# ZMO0862 Nucleoid-associated protein ZMO0862, Zymomonas mobilis

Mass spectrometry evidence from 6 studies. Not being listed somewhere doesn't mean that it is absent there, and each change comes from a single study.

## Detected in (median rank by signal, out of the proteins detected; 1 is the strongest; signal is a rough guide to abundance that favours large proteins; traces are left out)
* cultured cells: no. 500 of 1500 (6 studies, 270 to 720)

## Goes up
* cellobiose-adapted growth vs glucose growth [extracellular fraction (culture supernatant) of Zymomonas mobilis ZM4 expressing Caulobacter crescentus glycosyl hydrolase GH3]: 1.9× (n=3)
* sucrose-adapted growth vs glucose growth [extracellular fraction (culture supernatant) of Zymomonas mobilis ZM4 expressing Caulobacter crescentus glycosyl hydrolase GH3]: 1.8× (n=3)
* 25% hydrolysate vs minimal medium [Zymomonas mobilis ZM4 cultures grown anaerobically]: 2.4× (n=3)
* 50% hydrolysate vs minimal medium [Zymomonas mobilis ZM4 cultures grown anaerobically]: 2.5× (n=3)
* 100% hydrolysate vs minimal medium [Zymomonas mobilis ZM4 cultures grown anaerobically]: 1.9× (n=3)